## Rattus norvegicus C13h1orf21 (Similar to human chromosome 1 open reading frame 21)

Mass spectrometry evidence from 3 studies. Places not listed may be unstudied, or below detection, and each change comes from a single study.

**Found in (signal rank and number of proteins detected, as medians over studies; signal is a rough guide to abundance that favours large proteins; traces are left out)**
  glomerulus | rank 3200 of 6200 (1 study)
  hippocampus | rank 4400 of 7300 (2 studies, 3800 to 4900)

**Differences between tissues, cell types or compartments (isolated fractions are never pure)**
  tubules vs glomeruli, after ex vivo perifusion [Rattus norvegicus]: 11× lower (n=3)